CPX – Oxygen-dependent coproporphyrinogen-III oxidase, chloroplastic, Glycine max

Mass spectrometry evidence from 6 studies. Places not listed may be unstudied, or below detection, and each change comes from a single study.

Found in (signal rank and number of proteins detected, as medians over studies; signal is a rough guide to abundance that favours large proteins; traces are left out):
  alternative protein food: #770 of 4300 (1 study)
  leaf: #540 of 1900 (3 studies, 350 to 550)
  seed: #1800 of 3500 (1 study)

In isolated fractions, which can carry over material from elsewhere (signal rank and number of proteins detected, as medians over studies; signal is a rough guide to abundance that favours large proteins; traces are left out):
  root nodule, mitochondria: #260 of 2600 (1 study)